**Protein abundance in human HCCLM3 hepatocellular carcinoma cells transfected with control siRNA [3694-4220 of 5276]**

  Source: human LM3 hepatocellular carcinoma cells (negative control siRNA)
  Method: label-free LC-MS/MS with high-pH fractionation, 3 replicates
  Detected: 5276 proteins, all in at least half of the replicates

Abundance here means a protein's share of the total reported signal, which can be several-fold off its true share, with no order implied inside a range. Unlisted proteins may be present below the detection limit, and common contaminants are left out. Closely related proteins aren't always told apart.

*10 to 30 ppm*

| gene name | name |
| --- | --- |
| ACOT1 | Acyl-coenzyme A thioesterase 1 |
| ACOT8 | Acyl-coenzyme A thioesterase 8 |
| AKAP12 | A-kinase anchor protein 12 |
| ATL2 | Atlastin-2 |
| CASP7 | Caspase-7 |
| COIL | Coilin |
| CUX1 | Homeobox protein cut-like 1 |
| DDX10 | Probable ATP-dependent RNA helicase DDX10 |
| DHX40 | Probable ATP-dependent RNA helicase DHX40 |
| DMAP1 | DNA methyltransferase 1-associated protein 1 |
| DNPEP | Aspartyl aminopeptidase |
| EIF4E2 | Eukaryotic translation initiation factor 4E type 2 |
| EML3 | Echinoderm microtubule-associated protein-like 3 |
| ERAL1 | GTPase Era, mitochondrial |
| ERCC4 | DNA repair endonuclease XPF |
| ERLIN1 | Erlin-1 |
| FBXO7 | F-box only protein 7 |
| FDXR | NADPH:adrenodoxin oxidoreductase, mitochondrial |
| FECH | Ferrochelatase, mitochondrial |
| GGH | Gamma-glutamyl hydrolase |
| GINS3 | DNA replication complex GINS protein PSF3 |
| HERC1 | Probable E3 ubiquitin-protein ligase HERC1 |
| HMBS | Porphobilinogen deaminase |
| IKBKB | Inhibitor of nuclear factor kappa-B kinase subunit beta |
| IRS2 | Insulin receptor substrate 2 |
| ISCA1 | Iron-sulfur cluster assembly 1 homolog, mitochondrial |
| KANK2 | KN motif and ankyrin repeat domain-containing protein 2 |
| KANSL1 | KAT8 regulatory NSL complex subunit 1 |
| KIF11 | Kinesin-like protein KIF11 |
| KNSTRN | Small kinetochore-associated protein |
| LNPEP | Leucyl-cystinyl aminopeptidase |
| LTN1 | E3 ubiquitin-protein ligase listerin |
| MMUT | Methylmalonyl-CoA mutase, mitochondrial |
| MTMR6 | Phosphatidylinositol-3,5-bisphosphate 3-phosphatase MTMR6 |
| NDC80 | Kinetochore protein NDC80 homolog |
| NDUFB5 | NADH dehydrogenase [ubiquinone] 1 beta subcomplex subunit 5, mitochondrial |
| NDUFB6 | NADH dehydrogenase [ubiquinone] 1 beta subcomplex subunit 6 |
| NDUFC2/NDUFC2-KCTD14 | NADH dehydrogenase [ubiquinone] 1 subunit C2 |
| NOL8 | Nucleolar protein 8 |
| NSA2 | Ribosome biogenesis protein NSA2 homolog |
| PARD6B | Partitioning defective 6 homolog beta |
| PCF11 | Pre-mRNA cleavage complex 2 protein Pcf11 |
| PCK2 | Phosphoenolpyruvate carboxykinase [GTP], mitochondrial |
| PHC2 | Polyhomeotic-like protein 2 |
| PLAUR | Urokinase plasminogen activator surface receptor |
| PNKP | Bifunctional polynucleotide phosphatase/kinase |
| PPP4R3B | Serine/threonine-protein phosphatase 4 regulatory subunit 3B |
| PTDSS1 | Phosphatidylserine synthase 1 |
| PTPRJ | Receptor-type tyrosine-protein phosphatase eta |
| RASA1 | Ras GTPase-activating protein 1 |
| RELCH | RAB11-binding protein RELCH |
| REPS1 | RalBP1-associated Eps domain-containing protein 1 |
| RIOK3 | Serine/threonine-protein kinase RIO3 |
| SCAF8 | SR-related and CTD-associated factor 8 |
| SERINC1 | Serine incorporator 1 |
| SLC35A4 | SLC35A4 upstream open reading frame protein |
| SMG8 | Nonsense-mediated mRNA decay factor SMG8 |
| SNX8 | Sorting nexin-8 |
| STK39 | STE20/SPS1-related proline-alanine-rich protein kinase |
| SVIL | Supervillin |
| TEX264 | Testis-expressed protein 264 |
| TLE5 | TLE family member 5 |
| TRAF4 | TNF receptor-associated factor 4 |
| TRIM56 | E3 ubiquitin-protein ligase TRIM56 |
| TSPO | Translocator protein |
| TXNL4A | Thioredoxin-like protein 4A |
| UBE2R2 | Ubiquitin-conjugating enzyme E2 R2 |

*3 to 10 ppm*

| symbol | protein |
| --- | --- |
| AACS | Acetoacetyl-CoA synthetase |
| ABCA2 | ATP-binding cassette sub-family A member 2 |
| ABHD6 | Monoacylglycerol lipase ABHD6 |
| ABTB2 | Ankyrin repeat and BTB/POZ domain-containing protein 2 |
| ACTR8 | Actin-related protein 8 |
| ACYP1 | Acylphosphatase-1 |
| ADAM15 | Disintegrin and metalloproteinase domain-containing protein 15 |
| ADISSP | Adipose-secreted signaling protein |
| ADO | 2-aminoethanethiol dioxygenase |
| AFF4 | AF4/FMR2 family member 4 |
| AFG2A | ATPase family gene 2 protein homolog A |
| AHDC1 | Transcription factor Gibbin |
| AKT1 | RAC-alpha serine/threonine-protein kinase |
| ALG13 | UDP-N-acetylglucosamine transferase subunit ALG13 |
| ALG3 | Dol-P-Man:Man(5)GlcNAc(2)-PP-Dol alpha-1,3-mannosyltransferase |
| ALG6 | Dolichyl pyrophosphate Man9GlcNAc2 alpha-1,3-glucosyltransferase |
| AMDHD2 | N-acetylglucosamine-6-phosphate deacetylase |
| ANKRD39 | Ankyrin repeat domain-containing protein 39 |
| ANPEP | Aminopeptidase N |
| APC | Adenomatous polyposis coli protein |
| ARAF | Serine/threonine-protein kinase A-Raf |
| ARFGEF1 | Brefeldin A-inhibited guanine nucleotide-exchange protein 1 |
| ARHGAP45 | Rho GTPase-activating protein 45 |
| ARHGAP5 | Rho GTPase-activating protein 5 |
| ARHGEF11 | Rho guanine nucleotide exchange factor 11 |
| ASF1A | Histone chaperone ASF1A |
| ASPM | Abnormal spindle-like microcephaly-associated protein |
| ATF7 | Cyclic AMP-dependent transcription factor ATF-7 |
| ATG101 | Autophagy-related protein 101 |
| ATG16L1 | Autophagy-related protein 16-1 |
| ATG5 | Autophagy protein 5 |
| ATG9A | Autophagy-related protein 9A |
| ATP5IF1 | ATPase inhibitor, mitochondrial |
| ATP6AP2 | Renin receptor |
| ATP6V0A2 | V-type proton ATPase 116 kDa subunit a 2 |
| ATXN7L3B | Ataxin-7-like protein 3B |
| BAZ1A | Bromodomain adjacent to zinc finger domain protein 1A |
| BCAT2 | Branched-chain-amino-acid aminotransferase, mitochondrial |
| BCKDHA | 2-oxoisovalerate dehydrogenase subunit alpha, mitochondrial |
| BDH2 | Dehydrogenase/reductase SDR family member 6 |
| BET1 | BET1 homolog |
| BLM | RecQ-like DNA helicase BLM |
| BLTP3A | Bridge-like lipid transfer protein family member 3A |
| BOLA3 | BolA-like protein 3 |
| BORCS6 | BLOC-1-related complex subunit 6 |
| BRD3 | Bromodomain-containing protein 3 |
| BRD7 | Bromodomain-containing protein 7 |
| BRD8 | Bromodomain-containing protein 8 |
| BSDC1 | BSD domain-containing protein 1 |
| C15orf40 | UPF0235 protein C15orf40 |
| C1orf50 | Uncharacterized protein C1orf50 |
| C5orf24 | UPF0461 protein C5orf24 |
| CALCOCO1 | Calcium-binding and coiled-coil domain-containing protein 1 |
| CAMK1 | Calcium/calmodulin-dependent protein kinase type 1 |
| CAMSAP1 | Calmodulin-regulated spectrin-associated protein 1 |
| CAPN7 | Calpain-7 |
| CASC3 | Protein CASC3 |
| CAV1 | Caveolin-1 |
| CCDC137 | Coiled-coil domain-containing protein 137 |
| CCDC25 | Coiled-coil domain-containing protein 25 |
| CCNB1 | G2/mitotic-specific cyclin-B1 |
| CD58 | Lymphocyte function-associated antigen 3 |
| CDC20 | Cell division cycle protein 20 homolog |
| CDC40 | Pre-mRNA-processing factor 17 |
| CDC42EP4 | Cdc42 effector protein 4 |
| CDK16 | Cyclin-dependent kinase 16 |
| CDR2L | Cerebellar degeneration-related protein 2-like |
| CDS2 | Phosphatidate cytidylyltransferase 2 |
| CENPB | Major centromere autoantigen B |
| CEP131 | Centrosomal protein of 131 kDa |
| CEP350 | Centrosome-associated protein 350 |
| CEP43 | Centrosomal protein 43 |
| CEP85 | Centrosomal protein of 85 kDa |
| CETN2 | Centrin-2 |
| CFAP36 | Cilia- and flagella-associated protein 36 |
| CHCHD5 | Coiled-coil-helix-coiled-coil-helix domain-containing protein 5 |
| CHD8 | Chromodomain-helicase-DNA-binding protein 8 |
| CHEK1 | Serine/threonine-protein kinase Chk1 |
| CHID1 | Chitinase domain-containing protein 1 |
| CHM | Rab proteins geranylgeranyltransferase component A 1 |
| CHMP3 | Charged multivesicular body protein 3 |
| CHTF18 | Chromosome transmission fidelity protein 18 homolog |
| CIAO2A | Cytosolic iron-sulfur assembly component 2A |
| CLK3 | Dual specificity protein kinase CLK3 |
| CNNM3 | Metal transporter CNNM3 |
| COL4A1 | Collagen alpha-1(IV) chain |
| COL4A2 | Collagen alpha-2(IV) chain |
| COMMD10 | COMM domain-containing protein 10 |
| COMMD4 | COMM domain-containing protein 4 |
| COQ3 | Ubiquinone biosynthesis O-methyltransferase, mitochondrial |
| CRLF3 | Cytokine receptor-like factor 3 |
| CRYZL1 | Quinone oxidoreductase-like protein 1 |
| CTCF | Transcriptional repressor CTCF |
| CTDP1 | RNA polymerase II subunit A C-terminal domain phosphatase |
| CTDSPL2 | CTD small phosphatase-like protein 2 |
| CTIF | CBP80/20-dependent translation initiation factor |
| CTSB | Cathepsin B |
| CTSC | Dipeptidyl peptidase 1 |
| CTSL | Procathepsin L |
| CUL5 | Cullin-5 |
| CYBA | Cytochrome b-245 light chain |
| CYP2S1 | Cytochrome P450 2S1 |
| CYTH1 | Cytohesin-1 |
| DCTN5 | Dynactin subunit 5 |
| DDX28 | Probable ATP-dependent RNA helicase DDX28 |
| DGAT1 | Diacylglycerol O-acyltransferase 1 |
| DHPS | Deoxyhypusine synthase |
| DHTKD1 | 2-oxoadipate dehydrogenase complex component E1 |
| DHX34 | Probable ATP-dependent RNA helicase DHX34 |
| DHX37 | Probable ATP-dependent RNA helicase DHX37 |
| DNMBP | Dynamin-binding protein |
| DOCK9 | Dedicator of cytokinesis protein 9 |
| DPH1 | 2-(3-amino-3-carboxypropyl)histidine synthase subunit 1 |
| DPP7 | Dipeptidyl peptidase 2 |
| DUSP9 | Dual specificity protein phosphatase 9 |
| ECSIT | Evolutionarily conserved signaling intermediate in Toll pathway, mitochondrial |
| EHMT1 | Histone-lysine N-methyltransferase EHMT1 |
| EIF2AK4 | eIF-2-alpha kinase GCN2 |
| ELF1 | ETS-related transcription factor Elf-1 |
| ELF2 | ETS-related transcription factor Elf-2 |
| ELOA | Elongin-A |
| ENGASE | Cytosolic endo-beta-N-acetylglucosaminidase |
| EP400 | E1A-binding protein p400 |
| EPB41L2 | Band 4.1-like protein 2 |
| ERCC3 | General transcription and DNA repair factor IIH helicase/translocase subunit XPB |
| ERI3 | ERI1 exoribonuclease 3 |
| ERMP1 | Endoplasmic reticulum metallopeptidase 1 |
| ETNK1 | Ethanolamine kinase 1 |
| EXOC7 | Exocyst complex component 7 |
| EXOC8 | Exocyst complex component 8 |
| EXOG | Nuclease EXOG, mitochondrial |
| EXOSC1 | Exosome complex component CSL4 |
| F11R | Junctional adhesion molecule A |
| FADS3 | Fatty acid desaturase 3 |
| FAM83B | Protein FAM83B |
| FAM83H | Protein FAM83H |
| FASTKD3 | FAST kinase domain-containing protein 3, mitochondrial |
| FBN1 | Fibrillin-1 |
| FBXL18 | F-box/LRR-repeat protein 18 |
| FBXO30 | F-box only protein 30 |
| FBXO4 | F-box only protein 4 |
| FMNL2 | Formin-like protein 2 |
| FNDC3B | Fibronectin type III domain-containing protein 3B |
| FNTA | Protein farnesyltransferase/geranylgeranyltransferase type-1 subunit alpha |
| FPGT | Fucose-1-phosphate guanylyltransferase |
| FUNDC2 | FUN14 domain-containing protein 2 |
| FYCO1 | FYVE and coiled-coil domain-containing protein 1 |
| FYTTD1 | UAP56-interacting factor |
| GAK | Cyclin-G-associated kinase |
| GAN | Gigaxonin |
| GDAP2 | Ganglioside-induced differentiation-associated protein 2 |
| GEMIN6 | Gem-associated protein 6 |
| GFM2 | Ribosome-releasing factor 2, mitochondrial |
| GGPS1 | Geranylgeranyl pyrophosphate synthase |
| GHITM | Growth hormone-inducible transmembrane protein |
| GINS4 | DNA replication complex GINS protein SLD5 |
| GIT1 | ARF GTPase-activating protein GIT1 |
| GIT2 | ARF GTPase-activating protein GIT2 |
| GLE1 | mRNA export factor GLE1 |
| GMIP | GEM-interacting protein |
| GMPR2 | GMP reductase 2 |
| GNAI1 | Guanine nucleotide-binding protein G(i) subunit alpha-1 |
| GOLGA1 | Golgin subfamily A member 1 |
| GPR180 | Integral membrane protein GPR180 |
| GPRIN3 | G protein-regulated inducer of neurite outgrowth 3 |
| GRAMD2B | GRAM domain-containing protein 2B |
| GSTT2B/GSTT2 | Glutathione S-transferase theta-2B |
| GTF2H1 | General transcription factor IIH subunit 1 |
| HAUS1 | HAUS augmin-like complex subunit 1 |
| HAUS4 | HAUS augmin-like complex subunit 4 |
| HAUS8 | HAUS augmin-like complex subunit 8 |
| HDAC3 | Histone deacetylase 3 |
| HELLS | Lymphoid-specific helicase |
| HERC2 | E3 ubiquitin-protein ligase HERC2 |
| HIGD1A | HIG1 domain family member 1A, mitochondrial |
| HINT3 | Adenosine 5'-monophosphoramidase HINT3 |
| HMGCL | Hydroxymethylglutaryl-CoA lyase, mitochondrial |
| HMMR | Hyaluronan mediated motility receptor |
| HMOX1 | Heme oxygenase 1 |
| HOOK3 | Protein Hook homolog 3 |
| HSPA2 | Heat shock-related 70 kDa protein 2 |
| HSPG2 | Basement membrane-specific heparan sulfate proteoglycan core protein |
| IFI30 | Gamma-interferon-inducible lysosomal thiol reductase |
| IFRD2 | Interferon-related developmental regulator 2 |
| INTS14 | Integrator complex subunit 14 |
| INTS4 | Integrator complex subunit 4 |
| INTS5 | Integrator complex subunit 5 |
| IQGAP3 | Ras GTPase-activating-like protein IQGAP3 |
| IRGQ | Immunity-related GTPase family Q protein |
| KATNB1 | Katanin p80 WD40 repeat-containing subunit B1 |
| KBTBD4 | Kelch repeat and BTB domain-containing protein 4 |
| KCTD3 | BTB/POZ domain-containing protein KCTD3 |
| KHDC4 | KH homology domain-containing protein 4 |
| KIAA1671 | Uncharacterized protein KIAA1671 |
| KIF14 | Kinesin-like protein KIF14 |
| KIF15 | Kinesin-like protein KIF15 |
| KIF22 | Kinesin-like protein KIF22 |
| KIF3B | Kinesin-like protein KIF3B |
| KMT2A | Histone-lysine N-methyltransferase 2A |
| KMT2D | Histone-lysine N-methyltransferase 2D |
| L2HGDH | L-2-hydroxyglutarate dehydrogenase, mitochondrial |
| LARP4B | La-related protein 4B |
| LCLAT1 | Lysocardiolipin acyltransferase 1 |
| LDLR | Low-density lipoprotein receptor |
| LIG4 | DNA ligase 4 |
| LMAN2L | VIP36-like protein |
| LRCH4 | Leucine-rich repeat and calponin homology domain-containing protein 4 |
| LRFN4 | Leucine-rich repeat and fibronectin type-III domain-containing protein 4 |
| LRRC8E | Volume-regulated anion channel subunit LRRC8E |
| LYRM7 | Complex III assembly factor LYRM7 |
| MAEA | E3 ubiquitin-protein transferase MAEA |
| MALSU1 | Mitochondrial assembly of ribosomal large subunit protein 1 |
| MAP3K2 | Mitogen-activated protein kinase kinase kinase 2 |
| MAP3K20 | Mitogen-activated protein kinase kinase kinase 20 |
| MAPK9 | Mitogen-activated protein kinase 9 |
| MARK3 | MAP/microtubule affinity-regulating kinase 3 |
| MASTL | Serine/threonine-protein kinase greatwall |
| MCOLN1 | Mucolipin-1 |
| MED16 | Mediator of RNA polymerase II transcription subunit 16 |
| MED17 | Mediator of RNA polymerase II transcription subunit 17 |
| MED20 | Mediator of RNA polymerase II transcription subunit 20 |
| MED29 | Mediator of RNA polymerase II transcription subunit 29 |
| MED6 | Mediator of RNA polymerase II transcription subunit 6 |
| MED8 | Mediator of RNA polymerase II transcription subunit 8 |
| METTL1 | tRNA (guanine-N(7)-)-methyltransferase |
| METTL16 | RNA N(6)-adenosine-methyltransferase METTL16 |
| MFSD10 | Major facilitator superfamily domain-containing protein 10 |
| MGA | MAX gene-associated protein |
| MGAT2 | Alpha-1,6-mannosyl-glycoprotein 2-beta-N-acetylglucosaminyltransferase |
| MGST2 | Microsomal glutathione S-transferase 2 |
| MIER1 | Mesoderm induction early response protein 1 |
| MINPP1 | Multiple inositol polyphosphate phosphatase 1 |
| MIPEP | Mitochondrial intermediate peptidase |
| MKLN1 | Muskelin |
| MOCS2 | Molybdopterin synthase catalytic subunit |
| MOCS3 | Adenylyltransferase and sulfurtransferase MOCS3 |
| MORC2 | ATPase MORC2 |
| MPP1 | 55 kDa erythrocyte membrane protein |
| MRPL14 | Large ribosomal subunit protein uL14m |
| MRPL17 | Large ribosomal subunit protein bL17m |
| MRPL32 | Large ribosomal subunit protein bL32m |
| MRPL43 | Large ribosomal subunit protein mL43 |
| MRPL48 | Large ribosomal subunit protein mL48 |
| MRPL53 | Large ribosomal subunit protein mL53 |
| MRPL55 | Large ribosomal subunit protein mL55 |
| MRPS12 | Small ribosomal subunit protein uS12m |
| MRPS14 | Small ribosomal subunit protein uS14m |
| MRPS16 | Small ribosomal subunit protein bS16m |
| MRPS18A | Large ribosomal subunit protein mL66 |
| MRPS24 | Small ribosomal subunit protein uS3m |
| MRPS26 | Small ribosomal subunit protein mS26 |
| MSMO1 | Methylsterol monooxygenase 1 |
| MSRA | Mitochondrial peptide methionine sulfoxide reductase |
| MT-ATP8 | ATP synthase F(0) complex subunit 8 |
| MTHFS | 5-formyltetrahydrofolate cyclo-ligase |
| MTMR9 | Myotubularin-related protein 9 |
| MTX2 | Metaxin-2 |
| MZT2B/MZT2A | Mitotic-spindle organizing protein 2B |
| NAA20 | N-alpha-acetyltransferase 20 |
| NAA30 | N-alpha-acetyltransferase 30 |
| NBR1 | Next to BRCA1 gene 1 protein |
| NCCRP1 | F-box only protein 50 |
| NDFIP2 | NEDD4 family-interacting protein 2 |
| NDUFAF3 | NADH dehydrogenase [ubiquinone] 1 alpha subcomplex assembly factor 3 |
| NDUFAF4 | NADH dehydrogenase [ubiquinone] 1 alpha subcomplex assembly factor 4 |
| NDUFB3 | NADH dehydrogenase [ubiquinone] 1 beta subcomplex subunit 3 |
| NEDD4 | E3 ubiquitin-protein ligase NEDD4 |
| NEDD4L | E3 ubiquitin-protein ligase NEDD4-like |
| NFKBIB | NF-kappa-B inhibitor beta |
| NFYA | Nuclear transcription factor Y subunit alpha |
| NGLY1 | Peptide-N(4)-(N-acetyl-beta-glucosaminyl)asparagine amidase |
| NHEJ1 | Non-homologous end-joining factor 1 |
| NIPSNAP2 | Protein NipSnap homolog 2 |
| NNMT | Nicotinamide N-methyltransferase |
| NOTCH2 | Neurogenic locus notch homolog protein 2 |
| NSD3 | Histone-lysine N-methyltransferase NSD3 |
| NSRP1 | Nuclear speckle splicing regulatory protein 1 |
| NUDT16L1 | Tudor-interacting repair regulator protein |
| NXN | Nucleoredoxin |
| OBI1 | ORC ubiquitin ligase 1 |
| ORC1 | Origin recognition complex subunit 1 |
| OS9 | Protein OS-9 |
| OSBPL1A | Oxysterol-binding protein-related protein 1 |
| OSBPL3 | Oxysterol-binding protein-related protein 3 |
| OTUD4 | OTU domain-containing protein 4 |
| OTUD7B | OTU domain-containing protein 7B |
| P3H3 | Prolyl 3-hydroxylase 3 |
| P3H4 | Endoplasmic reticulum protein SC65 |
| PABIR2 | PABIR family member 2 |
| PARP12 | Protein mono-ADP-ribosyltransferase PARP12 |
| PCYT1A | Choline-phosphate cytidylyltransferase A |
| PDPK1/PDPK2P | 3-phosphoinositide-dependent protein kinase 1 |
| PDPR | Pyruvate dehydrogenase phosphatase regulatory subunit, mitochondrial |
| PDRG1 | p53 and DNA damage-regulated protein 1 |
| PDZD11 | PDZ domain-containing protein 11 |
| PEG10 | Retrotransposon-derived protein PEG10 |
| PEX3 | Peroxisomal biogenesis factor 3 |
| PGM2L1 | Glucose 1,6-bisphosphate synthase |
| PHF10 | PHD finger protein 10 |
| PHF14 | PHD finger protein 14 |
| PHF21A | PHD finger protein 21A |
| PHF23 | PHD finger protein 23 |
| PHKA1 | Phosphorylase b kinase regulatory subunit alpha, skeletal muscle isoform |
| PHKB | Phosphorylase b kinase regulatory subunit beta |
| PHLDB2 | Pleckstrin homology-like domain family B member 2 |
| PIAS4 | E3 SUMO-protein ligase PIAS4 |
| PLBD2 | Putative phospholipase B-like 2 |
| PLCG1 | 1-phosphatidylinositol 4,5-bisphosphate phosphodiesterase gamma-1 |
| PLPBP | Pyridoxal phosphate homeostasis protein |
| PNKD | Probable thioesterase PNKD |
| POGLUT2 | Protein O-glucosyltransferase 2 |
| POLR2D | DNA-directed RNA polymerase II subunit RPB4 |
| POLR2G | DNA-directed RNA polymerase II subunit RPB7 |
| POLR2L | DNA-directed RNA polymerases I, II, and III subunit RPABC5 |
| POLR3C | DNA-directed RNA polymerase III subunit RPC3 |
| PPCS | Phosphopantothenate--cysteine ligase |
| PPM1F | Protein phosphatase 1F |
| PPP2R5C | Serine/threonine-protein phosphatase 2A 56 kDa regulatory subunit gamma isoform |
| PRKCA | Protein kinase C alpha type |
| PRPF39 | Pre-mRNA-processing factor 39 |
| PTAR1 | Protein prenyltransferase alpha subunit repeat-containing protein 1 |
| PTPRM | Receptor-type tyrosine-protein phosphatase mu |
| RAB22A | Ras-related protein Rab-22A |
| RAB27A | Ras-related protein Rab-27A |
| RAD51 | DNA repair protein RAD51 homolog 1 |
| RALGAPB | Ral GTPase-activating protein subunit beta |
| RAMAC | RNA guanine-N7 methyltransferase activating subunit |
| RBCK1 | RanBP-type and C3HC4-type zinc finger-containing protein 1 |
| RBM19 | Probable RNA-binding protein 19 |
| RBPJ | Recombining binding protein suppressor of hairless |
| RBPMS | RNA-binding protein with multiple splicing |
| RCCD1 | RCC1 domain-containing protein 1 |
| REPIN1 | DNA-binding protein REPIN1 |
| RFX1 | MHC class II regulatory factor RFX1 |
| RGPD3 | RanBP2-like and GRIP domain-containing protein 3 |
| RHOD | Rho-related GTP-binding protein RhoD |
| RILPL1 | RILP-like protein 1 |
| RIOX1 | Ribosomal oxygenase 1 |
| RNGTT | mRNA-capping enzyme |
| ROR2 | Tyrosine-protein kinase transmembrane receptor ROR2 |
| RPP38 | Ribonuclease P protein subunit p38 |
| RPS19BP1 | Active regulator of SIRT1 |
| RPS6KA4 | Ribosomal protein S6 kinase alpha-4 |
| RPTOR | Regulatory-associated protein of mTOR |
| RPUSD2 | Pseudouridylate synthase RPUSD2 |
| RXRB | Retinoic acid receptor RXR-beta |
| SAAL1 | Protein SAAL1 |
| SASS6 | Spindle assembly abnormal protein 6 homolog |
| SCO2 | Protein SCO2 homolog, mitochondrial |
| SDE2 | Splicing regulator SDE2 |
| SDF2 | Stromal cell-derived factor 2 |
| SENP3 | Sentrin-specific protease 3 |
| SETD7 | Histone-lysine N-methyltransferase SETD7 |
| SGPP1 | Sphingosine-1-phosphate phosphatase 1 |
| SHARPIN | Sharpin |
| SHKBP1 | SH3KBP1-binding protein 1 |
| SHOC2 | Leucine-rich repeat protein SHOC-2 |
| SLC25A17 | Peroxisomal membrane protein PMP34 |
| SLC2A3/SLC2A14 | Solute carrier family 2, facilitated glucose transporter member 3 |
| SLC30A7 | Zinc transporter 7 |
| SLX9 | Ribosome biogenesis protein SLX9 homolog |
| SMAD5 | Mothers against decapentaplegic homolog 5 |
| SMARCAD1 | SWI/SNF-related matrix-associated actin-dependent regulator of chromatin subfamily A containing DEAD/H box 1 |
| SNX17 | Sorting nexin-17 |
| SP110 | Sp110 nuclear body protein |
| SPAST | Spastin |
| SPIN1 | Spindlin-1 |
| SPNS1 | Protein spinster homolog 1 |
| SPRYD7 | SPRY domain-containing protein 7 |
| SPSB3 | SPRY domain-containing SOCS box protein 3 |
| SPTLC2 | Serine palmitoyltransferase 2 |
| SRC | Proto-oncogene tyrosine-protein kinase Src |
| SRCAP | Helicase SRCAP |
| SREK1IP1 | Protein SREK1IP1 |
| SSH3 | Protein phosphatase Slingshot homolog 3 |
| STAM2 | Signal transducing adapter molecule 2 |
| STK10 | Serine/threonine-protein kinase 10 |
| STK3 | Serine/threonine-protein kinase 3 |
| STXBP5 | Syntaxin-binding protein 5 |
| SUGP1 | SURP and G-patch domain-containing protein 1 |
| SURF1 | Surfeit locus protein 1 |
| SYNC | Syncoilin |
| SYNM | Synemin |
| SYVN1 | E3 ubiquitin-protein ligase synoviolin |
| SZRD1 | SUZ RNA-binding domain-containing |
| TAB1 | TGF-beta-activated kinase 1 and MAP3K7-binding protein 1 |
| TACC3 | Transforming acidic coiled-coil-containing protein 3 |
| TANGO6 | Transport and Golgi organization protein 6 homolog |
| TAOK1 | Serine/threonine-protein kinase TAO1 |
| TAOK3 | Serine/threonine-protein kinase TAO3 |
| TBC1D23 | TBC1 domain family member 23 |
| TBC1D24 | TBC1 domain family member 24 |
| TCF12 | Transcription factor 12 |
| TCF20 | Transcription factor 20 |
| TDP2 | Tyrosyl-DNA phosphodiesterase 2 |
| TDRD7 | Tudor domain-containing protein 7 |
| TERF2IP | Telomeric repeat-binding factor 2-interacting protein 1 |
| TFAP2A | Transcription factor AP-2-alpha |
| TFB1M | Dimethyladenosine transferase 1, mitochondrial |
| THADA | tRNA (32-2'-O)-methyltransferase regulator THADA |
| THG1L | Probable tRNA(His) guanylyltransferase |
| TMED1 | Transmembrane emp24 domain-containing protein 1 |
| TMEM106B | Transmembrane protein 106B |
| TMEM126A | Transmembrane protein 126A |
| TMEM245 | Transmembrane protein 245 |
| TMEM87A | Transmembrane protein 87A |
| TMT1B | Thiol S-methyltransferase TMT1B |
| TMX3 | Protein disulfide-isomerase TMX3 |
| TNIP1 | TNFAIP3-interacting protein 1 |
| TP53BP2 | Apoptosis-stimulating of p53 protein 2 |
| TRAPPC12 | Trafficking protein particle complex subunit 12 |
| TRIAP1 | TP53-regulated inhibitor of apoptosis 1 |
| TRMT2A | tRNA (uracil-5-)-methyltransferase homolog A |
| TTC33 | Tetratricopeptide repeat protein 33 |
| TTYH3 | Protein tweety homolog 3 |
| TUSC3 | Dolichyl-diphosphooligosaccharide--protein glycosyltransferase subunit TUSC3 |
| TUT1 | Speckle targeted PIP5K1A-regulated poly(A) polymerase |
| TYW1/TYW1B | S-adenosyl-L-methionine-dependent tRNA 4-demethylwyosine synthase TYW1 |
| UBAP1 | Ubiquitin-associated protein 1 |
| UCHL1 | Ubiquitin carboxyl-terminal hydrolase isozyme L1 |
| UNG | Uracil-DNA glycosylase |
| UPP1 | Uridine phosphorylase 1 |
| UQCRQ | Cytochrome b-c1 complex subunit 8 |
| USP11 | Ubiquitin carboxyl-terminal hydrolase 11 |
| VIPAS39 | Spermatogenesis-defective protein 39 homolog |
| VIRMA | Protein virilizer homolog |
| VMA21 | Vacuolar ATPase assembly integral membrane protein VMA21 |
| VPS13C | Intermembrane lipid transfer protein VPS13C |
| VPS25 | Vacuolar protein-sorting-associated protein 25 |
| VPS37B | Vacuolar protein sorting-associated protein 37B |
| VPS50 | Syndetin |
| VPS52 | Vacuolar protein sorting-associated protein 52 homolog |
| WASF2 | Actin-binding protein WASF2 |
| WDFY1 | WD repeat and FYVE domain-containing protein 1 |
| WDR41 | WD repeat-containing protein 41 |
| WDR48 | WD repeat-containing protein 48 |
| WDR91 | WD repeat-containing protein 91 |
| WFS1 | Wolframin |
| WIZ | Protein Wiz |
| WNK2 | Serine/threonine-protein kinase WNK2 |
| WWTR1 | WW domain-containing transcription regulator protein 1 |
| XPC | DNA repair protein complementing XP-C cells |
| XXYLT1 | Xyloside xylosyltransferase 1 |
| YIPF3 | Protein YIPF3 |
| ZBTB7B | Zinc finger and BTB domain-containing protein 7B |
| ZC3H13 | Zinc finger CCCH domain-containing protein 13 |
| ZC3H7A | Zinc finger CCCH domain-containing protein 7A |
| ZDHHC13 | Palmitoyltransferase ZDHHC13 |
| ZDHHC5 | Palmitoyltransferase ZDHHC5 |
| ZFP91 | E3 ubiquitin-protein ligase ZFP91 |
| ZGPAT | Zinc finger CCCH-type with G patch domain-containing protein |
| ZNF131 | Zinc finger protein 131 |
| ZNF148 | Zinc finger protein 148 |
| ZNF512 | Zinc finger protein 512 |
| ZNF574 | Zinc finger protein 574 |
| ZNF579 | Zinc finger protein 579 |
| ZNF592 | Zinc finger protein 592 |
| ZNFX1 | NFX1-type zinc finger-containing protein 1 |
| ZNHIT2 | Zinc finger HIT domain-containing protein 2 |
| ZZEF1 | Zinc finger ZZ-type and EF-hand domain-containing protein 1 |